# Zfp160 (Zinc finger protein 160), Mus musculus

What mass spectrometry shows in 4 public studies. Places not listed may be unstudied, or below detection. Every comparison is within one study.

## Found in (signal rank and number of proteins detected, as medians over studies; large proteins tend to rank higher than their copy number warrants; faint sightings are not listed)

  blood progenitor cells — #5200 of 8300 (1 study)

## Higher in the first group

  primary CD4+ T cells from mice transduced with a Foxk1 vector vs primary CD4+ T cells from mice transduced with an empty vector; FOXK1 overexpression vs empty vector, both activated with CD3/CD28 for 48 h: quantified only in FOXK1 48 h (n=4)

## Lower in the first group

  mouse EPP2 pancreatic cancer cells with doxycycline-induced Cas9; 50 nM rapamycin (40 h) vs DMSO in Elp3 knockout cells: 1.5× (n=5)

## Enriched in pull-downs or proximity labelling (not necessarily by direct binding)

  anti-HA pull-downs from mouse B3 pre-B cells; HA-IKZF1 wild-type pull-down vs control cells pull-down: 31× (n=3)